# FA 40:1

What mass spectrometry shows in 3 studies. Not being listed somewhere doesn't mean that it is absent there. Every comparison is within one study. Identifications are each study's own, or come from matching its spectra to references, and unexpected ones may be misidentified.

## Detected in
  ear skin (Mus musculus) — 2 studies
  leaf (Lactuca sativa) — 1 study
  feces (Mus musculus) — 1 study

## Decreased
  ear skin of mice at 10 weeks of age | Spade vs wild type at 10 weeks | 2.4x (n=3)